**RAB1B small monomeric GTPase, Macaca mulatta**

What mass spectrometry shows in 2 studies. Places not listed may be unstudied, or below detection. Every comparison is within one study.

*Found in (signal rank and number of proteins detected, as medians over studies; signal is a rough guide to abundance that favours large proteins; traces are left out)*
- frontal pole  rank 55 of 6000 (1 study)
- pancreas  rank 75 of 5300 (1 study)
- supramarginal gyrus  rank 83 of 6200 (1 study)
- lung  rank 100 of 6200 (1 study)
- hypothalamus  rank 100 of 6100 (1 study)
- stomach  rank 120 of 6600 (1 study)
- cecum  rank 140 of 6500 (1 study)
- adrenal gland  rank 140 of 7100 (1 study)
- thyroid gland  rank 130 of 5000 (1 study)
- duodenum  rank 140 of 5900 (1 study)
- superior temporal gyrus  rank 160 of 6000 (1 study)
- kidney  rank 190 of 5900 (1 study)
- spleen  rank 230 of 6400 (1 study)
- ileocecum  rank 220 of 5300 (1 study)
- thymus  rank 250 of 6800 (1 study)
- fallopian tube  rank 240 of 6400 (1 study)
- pituitary gland  rank 270 of 7200 (1 study)
- aortic arch  rank 230 of 4800 (1 study)
- ovary  rank 220 of 4400 (1 study)
- carotid artery  rank 230 of 4500 (1 study)
- hippocampus  rank 280 of 5800 (1 study)
- uterus  rank 270 of 4800 (1 study)
- femoral vein  rank 220 of 3300 (1 study)
- liver  rank 330 of 4900 (1 study)
- heart  rank 440 of 3300 (1 study)
- femoral artery  rank 480 of 3500 (1 study)
- facial skin  rank 550 of 3400 (1 study)
- skin of back  rank 800 of 5300 (1 study)
- entorhinal cortex  rank 610 of 1300 (1 study)
- dorsolateral prefrontal cortex  rank 590 of 1100 (1 study)
- primary visual cortex  rank 690 of 1200 (1 study)